Title: NUP50 – Nuclear pore complex protein Nup50 in Macaca mulatta

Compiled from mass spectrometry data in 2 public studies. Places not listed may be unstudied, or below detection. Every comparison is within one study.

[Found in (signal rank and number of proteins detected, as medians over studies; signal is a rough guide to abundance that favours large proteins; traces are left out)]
- thymus	rank 1200 of 6800 (1 study)
- cecum	rank 2100 of 6500 (1 study)
- seminal plasma	rank 1100 of 1600 (1 study)
- stomach	rank 2400 of 6600 (1 study)
- fallopian tube	rank 2600 of 6400 (1 study)
- pancreas	rank 2400 of 5300 (1 study)
- ileocecum	rank 2500 of 5300 (1 study)
- adrenal gland	rank 3100 of 7100 (1 study)
- duodenum	rank 3100 of 5900 (1 study)
- spleen	rank 3400 of 6400 (1 study)
- pituitary gland	rank 3700 of 7200 (1 study)
- liver	rank 3200 of 4900 (1 study)
- skin of back	rank 3500 of 5300 (1 study)
- supramarginal gyrus	rank 4100 of 6200 (1 study)